## GALNT2, Polypeptide N-acetylgalactosaminyltransferase, Chlorocebus sabaeus

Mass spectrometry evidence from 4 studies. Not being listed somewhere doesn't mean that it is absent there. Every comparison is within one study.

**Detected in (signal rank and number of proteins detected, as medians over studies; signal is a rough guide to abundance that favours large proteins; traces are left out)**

* COS-7 cells	rank 1100 of 7900 (1 study)
* Vero E6 cells (Chlorocebus sabaeus with Severe acute respiratory syndrome coronavirus 2)	rank 1100 of 4400 (3 studies, 1100 to 1700)
* Vero E6 cells	rank 2100 of 5100 (2 studies, 1600 to 2600)